## Library-matched metabolites in dissolved organic matter of coastal seawater

Dissolved organic matter was extracted from filtered coastal seawater and analysed by untargeted LC-MS/MS. Compounds were named by matching fragment spectra to reference libraries, so only a small fraction of the molecules present receive a name. The study centres on diatoms of the genus Pseudo-nitzschia, some species of which make domoic acid, a neurotoxin that accumulates in marine food webs.

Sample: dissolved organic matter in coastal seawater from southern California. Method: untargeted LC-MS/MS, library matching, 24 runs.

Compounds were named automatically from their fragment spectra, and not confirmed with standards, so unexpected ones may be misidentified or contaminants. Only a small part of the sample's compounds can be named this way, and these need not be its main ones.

Domoic acid: found in 24 of 24 runs; Dihydroactinidiolide: found in 22 of 24 runs; Coelenteramide: found in 14 of 24 runs; Lumichrome: found in 12 of 24 runs; Kynurenine: found in 9 of 24 runs; Phe-Gln: found in 8 of 24 runs; Palythine: found in 7 of 24 runs; Asparaginyl-phenylalanine: found in 4 of 24 runs.

Domoic acid, the neurotoxin of toxic Pseudo-nitzschia species, is among the names matched here. Several other matches fit marine sources: dihydroactinidiolide comes from carotenoid breakdown, lumichrome from riboflavin photodegradation, palythine is a UV-absorbing mycosporine-like amino acid, and coelenteramide is the spent product of coelenterazine bioluminescence.